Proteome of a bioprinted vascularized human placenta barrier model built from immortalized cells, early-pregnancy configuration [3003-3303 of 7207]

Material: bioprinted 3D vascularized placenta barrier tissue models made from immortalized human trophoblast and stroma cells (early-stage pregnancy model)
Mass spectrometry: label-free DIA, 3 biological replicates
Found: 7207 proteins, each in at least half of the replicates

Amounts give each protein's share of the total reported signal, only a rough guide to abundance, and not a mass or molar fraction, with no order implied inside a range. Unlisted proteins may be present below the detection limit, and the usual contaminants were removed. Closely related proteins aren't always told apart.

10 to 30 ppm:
{"Gene": "ABCB6", "Name": "ATP-binding cassette sub-family B member 6"}
{"Gene": "ACOT11", "Name": "Acyl-coenzyme A thioesterase 11"}
{"Gene": "ACTR3B", "Name": "Actin-related protein 3B"}
{"Gene": "ACY1", "Name": "Aminoacylase-1"}
{"Gene": "AGPAT5", "Name": "1-acyl-sn-glycerol-3-phosphate acyltransferase epsilon"}
{"Gene": "AMPD3", "Name": "AMP deaminase 3"}
{"Gene": "ANKRD28", "Name": "Serine/threonine-protein phosphatase 6 regulatory ankyrin repeat subunit A"}
{"Gene": "ANXA10", "Name": "Annexin A10"}
{"Gene": "ARHGEF16", "Name": "Rho guanine nucleotide exchange factor 16"}
{"Gene": "ARSB", "Name": "Arylsulfatase B"}
{"Gene": "ASPSCR1", "Name": "Tether containing UBX domain for GLUT4"}
{"Gene": "ATG4B", "Name": "Cysteine protease ATG4B"}
{"Gene": "ATL2", "Name": "Atlastin-2"}
{"Gene": "ATP5F1D", "Name": "ATP synthase F(1) complex subunit delta, mitochondrial"}
{"Gene": "ATP6AP2", "Name": "Renin receptor"}
{"Gene": "BABAM2", "Name": "BRISC and BRCA1-A complex member 2"}
{"Gene": "BAG5", "Name": "BAG family molecular chaperone regulator 5"}
{"Gene": "BAZ1B", "Name": "Tyrosine-protein kinase BAZ1B"}
{"Gene": "BCR", "Name": "Breakpoint cluster region protein"}
{"Gene": "BLTP2", "Name": "Bridge-like lipid transfer protein family member 2"}
{"Gene": "BMS1", "Name": "Ribosome biogenesis protein BMS1 homolog"}
{"Gene": "BNIP1", "Name": "Vesicle transport protein SEC20"}
{"Gene": "BRIX1", "Name": "Ribosome biogenesis protein BRX1 homolog"}
{"Gene": "CAP2", "Name": "Adenylyl cyclase-associated protein 2"}
{"Gene": "CAPN7", "Name": "Calpain-7"}
{"Gene": "CAPS", "Name": "Calcyphosin"}
{"Gene": "CARMIL1", "Name": "F-actin-uncapping protein LRRC16A"}
{"Gene": "CARS2", "Name": "Probable cysteine--tRNA ligase, mitochondrial"}
{"Gene": "CCNB1", "Name": "G2/mitotic-specific cyclin-B1"}
{"Gene": "CCT6B", "Name": "T-complex protein 1 subunit zeta-2"}
{"Gene": "CCZ1B", "Name": "Vacuolar fusion protein CCZ1 homolog B"}
{"Gene": "CD274", "Name": "Programmed cell death 1 ligand 1"}
{"Gene": "CD82", "Name": "CD82 antigen"}
{"Gene": "CDC27", "Name": "Cell division cycle protein 27 homolog"}
{"Gene": "CDK4", "Name": "Cyclin-dependent kinase 4"}
{"Gene": "CDKN1A", "Name": "Cyclin-dependent kinase inhibitor 1"}
{"Gene": "CEPT1", "Name": "Choline/ethanolaminephosphotransferase 1"}
{"Gene": "CERCAM", "Name": "Inactive glycosyltransferase 25 family member 3"}
{"Gene": "CIP2A", "Name": "Protein CIP2A"}
{"Gene": "CLDN6", "Name": "Claudin-6"}
{"Gene": "CLSTN1", "Name": "Calsyntenin-1"}
{"Gene": "CMIP", "Name": "C-Maf-inducing protein"}
{"Gene": "CNOT9", "Name": "CCR4-NOT transcription complex subunit 9"}
{"Gene": "CNTN1", "Name": "Contactin-1"}
{"Gene": "COL2A1", "Name": "Collagen alpha-1(II) chain"}
{"Gene": "COMMD2", "Name": "COMM domain-containing protein 2"}
{"Gene": "COX11", "Name": "Cytochrome c oxidase assembly protein COX11, mitochondrial"}
{"Gene": "CPPED1", "Name": "Serine/threonine-protein phosphatase CPPED1"}
{"Gene": "CROT", "Name": "Peroxisomal carnitine O-octanoyltransferase"}
{"Gene": "CST3", "Name": "Cystatin-C"}
{"Gene": "CTDSPL2", "Name": "CTD small phosphatase-like protein 2"}
{"Gene": "CXADR", "Name": "Coxsackievirus and adenovirus receptor"}
{"Gene": "CYLD", "Name": "Ubiquitin carboxyl-terminal hydrolase CYLD"}
{"Gene": "DBN1", "Name": "Drebrin"}
{"Gene": "DCTN3", "Name": "Dynactin subunit 3"}
{"Gene": "DCUN1D1", "Name": "DCN1-like protein 1"}
{"Gene": "DDX50", "Name": "ATP-dependent RNA helicase DDX50"}
{"Gene": "DGKZ", "Name": "Diacylglycerol kinase zeta"}
{"Gene": "DIAPH3", "Name": "Protein diaphanous homolog 3"}
{"Gene": "DIDO1", "Name": "Death-inducer obliterator 1"}
{"Gene": "DIPK2A", "Name": "Divergent protein kinase domain 2A"}
{"Gene": "DMXL2", "Name": "DmX-like protein 2"}
{"Gene": "DPH5", "Name": "Diphthine methyl ester synthase"}
{"Gene": "DTX3L", "Name": "E3 ubiquitin-protein ligase DTX3L"}
{"Gene": "DYNLRB1", "Name": "Dynein light chain roadblock-type 1"}
{"Gene": "EARS2", "Name": "Nondiscriminating glutamyl-tRNA synthetase EARS2, mitochondrial"}
{"Gene": "EHBP1L1", "Name": "EH domain-binding protein 1-like protein 1"}
{"Gene": "EIF4H", "Name": "Eukaryotic translation initiation factor 4H"}
{"Gene": "EIPR1", "Name": "EARP and GARP complex-interacting protein 1"}
{"Gene": "ERCC6L", "Name": "DNA excision repair protein ERCC-6-like"}
{"Gene": "ERGIC2", "Name": "Endoplasmic reticulum-Golgi intermediate compartment protein 2"}
{"Gene": "EXOC6", "Name": "Exocyst complex component 6"}
{"Gene": "EXOSC3", "Name": "Exosome complex component RRP40"}
{"Gene": "FADS1", "Name": "Acyl-CoA (8-3)-desaturase"}
{"Gene": "FAM210A", "Name": "Protein FAM210A"}
{"Gene": "FANCD2", "Name": "Fanconi anemia group D2 protein"}
{"Gene": "FASTKD2", "Name": "FAST kinase domain-containing protein 2, mitochondrial"}
{"Gene": "FCHO2", "Name": "F-BAR domain only protein 2"}
{"Gene": "FRG1", "Name": "Protein FRG1"}
{"Gene": "FSD1", "Name": "Fibronectin type III and SPRY domain-containing protein 1"}
{"Gene": "FSTL3", "Name": "Follistatin-related protein 3"}
{"Gene": "FUT8", "Name": "Alpha-(1,6)-fucosyltransferase"}
{"Gene": "GCA", "Name": "Grancalcin"}
{"Gene": "GFPT2", "Name": "Glutamine--fructose-6-phosphate aminotransferase [isomerizing] 2"}
{"Gene": "GIMAP1", "Name": "GTPase IMAP family member 1"}
{"Gene": "GNL2", "Name": "Nucleolar GTP-binding protein 2"}
{"Gene": "GOLGA3", "Name": "Golgin subfamily A member 3"}
{"Gene": "GOLGA7", "Name": "Golgin subfamily A member 7"}
{"Gene": "GOLM2", "Name": "Protein GOLM2"}
{"Gene": "GOLT1B", "Name": "Vesicle transport protein GOT1B"}
{"Gene": "GRB2", "Name": "Growth factor receptor-bound protein 2"}
{"Gene": "GRHL1", "Name": "Grainyhead-like protein 1 homolog"}
{"Gene": "GRPEL1", "Name": "GrpE protein homolog 1, mitochondrial"}
{"Gene": "GRPEL2", "Name": "GrpE protein homolog 2, mitochondrial"}
{"Gene": "GRSF1", "Name": "G-rich sequence factor 1"}
{"Gene": "GSTM1", "Name": "Glutathione S-transferase Mu 1"}
{"Gene": "GTF2F2", "Name": "General transcription factor IIF subunit 2"}
{"Gene": "GTF3C5", "Name": "General transcription factor 3C polypeptide 5"}
{"Gene": "HARS2", "Name": "Histidine--tRNA ligase, mitochondrial"}
{"Gene": "HIBADH", "Name": "3-hydroxyisobutyrate dehydrogenase, mitochondrial"}
{"Gene": "HLA-F", "Name": "HLA class I histocompatibility antigen, alpha chain F"}
{"Gene": "HNRNPDL", "Name": "Heterogeneous nuclear ribonucleoprotein D-like"}
{"Gene": "HNRNPH2", "Name": "Heterogeneous nuclear ribonucleoprotein H2"}
{"Gene": "HOOK1", "Name": "Protein Hook homolog 1"}
{"Gene": "HS2ST1", "Name": "Heparan sulfate 2-O-sulfotransferase 1"}
{"Gene": "HSP90AA4P", "Name": "Putative heat shock protein HSP 90-alpha A4"}
{"Gene": "HSPA13", "Name": "Heat shock 70 kDa protein 13"}
{"Gene": "HYCC1", "Name": "Hyccin"}
{"Gene": "IFT27", "Name": "Intraflagellar transport protein 27 homolog"}
{"Gene": "IL1RAP", "Name": "Interleukin-1 receptor accessory protein"}
{"Gene": "INTS4", "Name": "Integrator complex subunit 4"}
{"Gene": "ISOC2", "Name": "Isochorismatase domain-containing protein 2"}
{"Gene": "ITCH", "Name": "E3 ubiquitin-protein ligase Itchy homolog"}
{"Gene": "ITFG2", "Name": "KICSTOR complex protein ITFG2"}
{"Gene": "ITPR2", "Name": "Inositol 1,4,5-trisphosphate-gated calcium channel ITPR2"}
{"Gene": "KCMF1", "Name": "E3 ubiquitin-protein ligase KCMF1"}
{"Gene": "KIAA0319L", "Name": "Dyslexia-associated protein KIAA0319-like protein"}
{"Gene": "KIF13A", "Name": "Kinesin-like protein KIF13A"}
{"Gene": "KIF1B", "Name": "Kinesin-like protein KIF1B"}
{"Gene": "KIF3A", "Name": "Kinesin-like protein KIF3A"}
{"Gene": "KIF4A", "Name": "Chromosome-associated kinesin KIF4A"}
{"Gene": "KPNA1", "Name": "Importin subunit alpha-5"}
{"Gene": "KRR1", "Name": "KRR1 small subunit processome component homolog"}
{"Gene": "KYNU", "Name": "Kynureninase"}
{"Gene": "LAMB3", "Name": "Laminin subunit beta-3"}
{"Gene": "LANCL1", "Name": "Glutathione S-transferase LANCL1"}
{"Gene": "LEO1", "Name": "RNA polymerase-associated protein LEO1"}
{"Gene": "LMF2", "Name": "Lipase maturation factor 2"}
{"Gene": "LPCAT3", "Name": "Lysophospholipid acyltransferase 5"}
{"Gene": "LRPAP1", "Name": "Alpha-2-macroglobulin receptor-associated protein"}
{"Gene": "LYAR", "Name": "Cell growth-regulating nucleolar protein"}
{"Gene": "MACROD1", "Name": "ADP-ribose glycohydrolase MACROD1"}
{"Gene": "MAD1L1", "Name": "Mitotic spindle assembly checkpoint protein MAD1"}
{"Gene": "MAN1A2", "Name": "Mannosyl-oligosaccharide 1,2-alpha-mannosidase IB"}
{"Gene": "MAP2K6", "Name": "Dual specificity mitogen-activated protein kinase kinase 6"}
{"Gene": "MAP3K20", "Name": "Mitogen-activated protein kinase kinase kinase 20"}
{"Gene": "MAP7D1", "Name": "MAP7 domain-containing protein 1"}
{"Gene": "MED23", "Name": "Mediator of RNA polymerase II transcription subunit 23"}
{"Gene": "MEMO1", "Name": "Protein MEMO1"}
{"Gene": "METTL13", "Name": "eEF1A lysine and N-terminal methyltransferase"}
{"Gene": "MGAT3", "Name": "Beta-1,4-mannosyl-glycoprotein 4-beta-N-acetylglucosaminyltransferase"}
{"Gene": "MIA2", "Name": "Melanoma inhibitory activity protein 2"}
{"Gene": "MIOS", "Name": "GATOR2 complex protein MIOS"}
{"Gene": "MOCS3", "Name": "Adenylyltransferase and sulfurtransferase MOCS3"}
{"Gene": "MOSPD2", "Name": "Motile sperm domain-containing protein 2"}
{"Gene": "MPC2", "Name": "Mitochondrial pyruvate carrier 2"}
{"Gene": "MRPL24", "Name": "Large ribosomal subunit protein uL24m"}
{"Gene": "MRPL39", "Name": "Large ribosomal subunit protein mL39"}
{"Gene": "MRPL45", "Name": "Large ribosomal subunit protein mL45"}
{"Gene": "MRPS28", "Name": "Small ribosomal subunit protein bS1m"}
{"Gene": "MTMR12", "Name": "Myotubularin-related protein 12"}
{"Gene": "MTMR6", "Name": "Phosphatidylinositol-3,5-bisphosphate 3-phosphatase MTMR6"}
{"Gene": "MYD88", "Name": "Myeloid differentiation primary response protein MyD88"}
{"Gene": "NAA20", "Name": "N-alpha-acetyltransferase 20"}
{"Gene": "NAA35", "Name": "N-alpha-acetyltransferase 35, NatC auxiliary subunit"}
{"Gene": "NBEAL2", "Name": "Neurobeachin-like protein 2"}
{"Gene": "NDC1", "Name": "Nucleoporin NDC1"}
{"Gene": "NDUFA5", "Name": "NADH dehydrogenase [ubiquinone] 1 alpha subcomplex subunit 5"}
{"Gene": "NDUFAF7", "Name": "Protein arginine methyltransferase NDUFAF7, mitochondrial"}
{"Gene": "NDUFB4", "Name": "NADH dehydrogenase [ubiquinone] 1 beta subcomplex subunit 4"}
{"Gene": "NEDD4L", "Name": "E3 ubiquitin-protein ligase NEDD4-like"}
{"Gene": "NIFK", "Name": "MKI67 FHA domain-interacting nucleolar phosphoprotein"}
{"Gene": "NIPBL", "Name": "Nipped-B-like protein"}
{"Gene": "NME7", "Name": "Nucleoside diphosphate kinase homolog 7"}
{"Gene": "NOC4L", "Name": "Nucleolar complex protein 4 homolog"}
{"Gene": "NOMO2", "Name": "BOS complex subunit NOMO2"}
{"Gene": "NOP9", "Name": "Nucleolar protein 9"}
{"Gene": "NRP2", "Name": "Neuropilin-2"}
{"Gene": "NT5DC2", "Name": "5'-nucleotidase domain-containing protein 2"}
{"Gene": "NTAN1", "Name": "Protein N-terminal asparagine amidohydrolase"}
{"Gene": "NUMB", "Name": "Protein numb homolog"}
{"Gene": "OCLN", "Name": "Occludin"}
{"Gene": "OGFOD1", "Name": "Prolyl 3-hydroxylase OGFOD1"}
{"Gene": "OPHN1", "Name": "Oligophrenin-1"}
{"Gene": "ORC2", "Name": "Origin recognition complex subunit 2"}
{"Gene": "OXSM", "Name": "3-oxoacyl-[acyl-carrier-protein] synthase, mitochondrial"}
{"Gene": "PALS2", "Name": "Protein PALS2"}
{"Gene": "PCDH1", "Name": "Protocadherin-1"}
{"Gene": "PCYT2", "Name": "Ethanolamine-phosphate cytidylyltransferase"}
{"Gene": "PEA15", "Name": "Astrocytic phosphoprotein PEA-15"}
{"Gene": "PES1", "Name": "Pescadillo homolog"}
{"Gene": "PGK2", "Name": "Phosphoglycerate kinase 2"}
{"Gene": "PHLDB1", "Name": "Pleckstrin homology-like domain family B member 1"}
{"Gene": "PHLDB2", "Name": "Pleckstrin homology-like domain family B member 2"}
{"Gene": "PIGU", "Name": "GPI-anchor transamidase component PIGU"}
{"Gene": "PLA2G15", "Name": "Lysosomal phospholipase A and acyltransferase"}
{"Gene": "PLPP3", "Name": "Phospholipid phosphatase 3"}
{"Gene": "PLSCR1", "Name": "Phospholipid scramblase 1"}
{"Gene": "POLD3", "Name": "DNA polymerase delta subunit 3"}
{"Gene": "POLE", "Name": "DNA polymerase epsilon catalytic subunit A"}
{"Gene": "POLR2E", "Name": "DNA-directed RNA polymerases I, II, and III subunit RPABC1"}
{"Gene": "POLR2G", "Name": "DNA-directed RNA polymerase II subunit RPB7"}
{"Gene": "PPOX", "Name": "Protoporphyrinogen oxidase"}
{"Gene": "PPP1R8", "Name": "Nuclear inhibitor of protein phosphatase 1"}
{"Gene": "PPP3CC", "Name": "Serine/threonine-protein phosphatase 2B catalytic subunit gamma isoform"}
{"Gene": "PRKD1", "Name": "Serine/threonine-protein kinase D1"}
{"Gene": "PRKD2", "Name": "Serine/threonine-protein kinase D2"}
{"Gene": "PRMT3", "Name": "Protein arginine N-methyltransferase 3"}
{"Gene": "PRP4K", "Name": "Serine/threonine-protein kinase PRP4 homolog"}
{"Gene": "PSMB4", "Name": "Proteasome subunit beta type-4"}
{"Gene": "PTPRA", "Name": "Receptor-type tyrosine-protein phosphatase alpha"}
{"Gene": "PTS", "Name": "6-pyruvoyl tetrahydrobiopterin synthase"}
{"Gene": "PUDP", "Name": "Pseudouridine-5'-phosphatase"}
{"Gene": "PUM1", "Name": "Pumilio homolog 1"}
{"Gene": "PURB", "Name": "Transcriptional regulator protein Pur-beta"}
{"Gene": "QTRT2", "Name": "Queuine tRNA-ribosyltransferase accessory subunit 2"}
{"Gene": "RAB11A", "Name": "Ras-related protein Rab-11A"}
{"Gene": "RAB29", "Name": "Ras-related protein Rab-7L1"}
{"Gene": "RAP2B", "Name": "Ras-related protein Rap-2b"}
{"Gene": "RAPH1", "Name": "Ras-associated and pleckstrin homology domains-containing protein 1"}
{"Gene": "RBM26", "Name": "RNA-binding protein 26"}
{"Gene": "RBM34", "Name": "RNA-binding protein 34"}
{"Gene": "REEP3", "Name": "Receptor expression-enhancing protein 3"}
{"Gene": "REPS1", "Name": "RalBP1-associated Eps domain-containing protein 1"}
{"Gene": "RETREG3", "Name": "Reticulophagy regulator 3"}
{"Gene": "RFT1", "Name": "Man(5)GlcNAc(2)-PP-dolichol translocation protein RFT1"}
{"Gene": "RHOT1", "Name": "Mitochondrial Rho GTPase 1"}
{"Gene": "RIPOR1", "Name": "Rho family-interacting cell polarization regulator 1"}
{"Gene": "RMND1", "Name": "Required for meiotic nuclear division protein 1 homolog"}
{"Gene": "RNGTT", "Name": "mRNA-capping enzyme"}
{"Gene": "RPS6KA4", "Name": "Ribosomal protein S6 kinase alpha-4"}
{"Gene": "RRAGA", "Name": "Ras-related GTP-binding protein A"}
{"Gene": "RUSF1", "Name": "RUS family member 1"}
{"Gene": "SAAL1", "Name": "Protein SAAL1"}
{"Gene": "SCFD2", "Name": "Sec1 family domain-containing protein 2"}
{"Gene": "SDF2L1", "Name": "Stromal cell-derived factor 2-like protein 1"}
{"Gene": "SF3B6", "Name": "Splicing factor 3B subunit 6"}
{"Gene": "SGPP1", "Name": "Sphingosine-1-phosphate phosphatase 1"}
{"Gene": "SGSM3", "Name": "Small G protein signaling modulator 3"}
{"Gene": "SGTA", "Name": "Small glutamine-rich tetratricopeptide repeat-containing protein alpha"}
{"Gene": "SH3BP4", "Name": "SH3 domain-binding protein 4"}
{"Gene": "SHCBP1", "Name": "SHC SH2 domain-binding protein 1"}
{"Gene": "SHPK", "Name": "Sedoheptulokinase"}
{"Gene": "SIGLEC5", "Name": "Sialic acid-binding Ig-like lectin 5"}
{"Gene": "SLC12A4", "Name": "Solute carrier family 12 member 4"}
{"Gene": "SLC27A3", "Name": "Long-chain fatty acid transport protein 3"}
{"Gene": "SLC27A6", "Name": "Long-chain fatty acid transport protein 6"}
{"Gene": "SLC29A1", "Name": "Equilibrative nucleoside transporter 1"}
{"Gene": "SLC38A1", "Name": "Sodium-coupled neutral amino acid symporter 1"}
{"Gene": "SLFN5", "Name": "Schlafen family member 5"}
{"Gene": "SLMAP", "Name": "Sarcolemmal membrane-associated protein"}
{"Gene": "SMARCA2", "Name": "SWI/SNF-related matrix-associated actin-dependent regulator of chromatin subfamily A member 2"}
{"Gene": "SMARCB1", "Name": "SWI/SNF-related matrix-associated actin-dependent regulator of chromatin subfamily B member 1"}
{"Gene": "SMARCD2", "Name": "SWI/SNF-related matrix-associated actin-dependent regulator of chromatin subfamily D member 2"}
{"Gene": "SMG1", "Name": "Serine/threonine-protein kinase SMG1"}
{"Gene": "SMG8", "Name": "Nonsense-mediated mRNA decay factor SMG8"}
{"Gene": "SNCA", "Name": "Alpha-synuclein"}
{"Gene": "SNRPGP15", "Name": "Putative small nuclear ribonucleoprotein G-like protein 15"}
{"Gene": "SNX8", "Name": "Sorting nexin-8"}
{"Gene": "SRSF4", "Name": "Serine/arginine-rich splicing factor 4"}
{"Gene": "SSH3", "Name": "Protein phosphatase Slingshot homolog 3"}
{"Gene": "ST14", "Name": "Suppressor of tumorigenicity 14 protein"}
{"Gene": "STAG1", "Name": "Cohesin subunit SA-1"}
{"Gene": "STC1", "Name": "Stanniocalcin-1"}
{"Gene": "STRIP1", "Name": "Striatin-interacting protein 1"}
{"Gene": "STRN4", "Name": "Striatin-4"}
{"Gene": "STX16", "Name": "Syntaxin-16"}
{"Gene": "SVIL", "Name": "Supervillin"}
{"Gene": "TBC1D17", "Name": "TBC1 domain family member 17"}
{"Gene": "TFCP2", "Name": "Alpha-globin transcription factor CP2"}
{"Gene": "TMEM263", "Name": "Transmembrane protein 263"}
{"Gene": "TMEM65", "Name": "Transmembrane protein 65"}
{"Gene": "TMT1A", "Name": "Thiol S-methyltransferase TMT1A"}
{"Gene": "TMX4", "Name": "Thioredoxin-related transmembrane protein 4"}
{"Gene": "TOMM34", "Name": "Mitochondrial import receptor subunit TOM34"}
{"Gene": "TOP3A", "Name": "DNA topoisomerase 3-alpha"}
{"Gene": "TP53I3", "Name": "Quinone oxidoreductase PIG3"}
{"Gene": "TRAPPC1", "Name": "Trafficking protein particle complex subunit 1"}
{"Gene": "TRAPPC5", "Name": "Trafficking protein particle complex subunit 5"}
{"Gene": "TRAPPC8", "Name": "Trafficking protein particle complex subunit 8"}
{"Gene": "TRIM21", "Name": "E3 ubiquitin-protein ligase TRIM21"}
{"Gene": "TRIM3", "Name": "Tripartite motif-containing protein 3"}
{"Gene": "TRIP6", "Name": "Thyroid receptor-interacting protein 6"}
{"Gene": "TRMT6", "Name": "tRNA (adenine(58)-N(1))-methyltransferase non-catalytic subunit TRM6"}
{"Gene": "TTI1", "Name": "TELO2-interacting protein 1 homolog"}
{"Gene": "UBAP2L", "Name": "Ubiquitin-associated protein 2-like"}
{"Gene": "UBE2A", "Name": "Ubiquitin-conjugating enzyme E2 A"}
{"Gene": "UBE2D3", "Name": "Ubiquitin-conjugating enzyme E2 D3"}
{"Gene": "UBE2H", "Name": "Ubiquitin-conjugating enzyme E2 H"}
{"Gene": "UBE2I", "Name": "SUMO-conjugating enzyme UBC9"}
{"Gene": "UBE2J1", "Name": "Ubiquitin-conjugating enzyme E2 J1"}
{"Gene": "UGGT2", "Name": "UDP-glucose:glycoprotein glucosyltransferase 2"}
{"Gene": "UQCRH", "Name": "Cytochrome b-c1 complex subunit 6, mitochondrial"}
{"Gene": "UROD", "Name": "Uroporphyrinogen decarboxylase"}
{"Gene": "UTP18", "Name": "U3 small nucleolar RNA-associated protein 18 homolog"}
{"Gene": "VBP1", "Name": "Prefoldin subunit 3"}
{"Gene": "VPS26B", "Name": "Vacuolar protein sorting-associated protein 26B"}
{"Gene": "VPS26C", "Name": "Vacuolar protein sorting-associated protein 26C"}
{"Gene": "VPS4A", "Name": "Vacuolar protein sorting-associated protein 4A"}
{"Gene": "VPS52", "Name": "Vacuolar protein sorting-associated protein 52 homolog"}
{"Gene": "WDR13", "Name": "WD repeat-containing protein 13"}
{"Gene": "WDR55", "Name": "WD repeat-containing protein 55"}
{"Gene": "WDR82", "Name": "WD repeat-containing protein 82"}
{"Gene": "XXYLT1", "Name": "Xyloside xylosyltransferase 1"}
{"Gene": "YIF1A", "Name": "Protein YIF1A"}
{"Gene": "YY1", "Name": "Transcriptional repressor protein YY1"}
{"Gene": "ZC3H7B", "Name": "Zinc finger CCCH domain-containing protein 7B"}
{"Gene": "ZC3HC1", "Name": "Zinc finger C3HC-type protein 1"}
{"Gene": "ZMYND8", "Name": "MYND-type zinc finger-containing chromatin reader ZMYND8"}
{"Gene": "ZNF622", "Name": "Cytoplasmic 60S subunit biogenesis factor ZNF622"}
{"Gene": "ZWILCH", "Name": "Protein zwilch homolog"}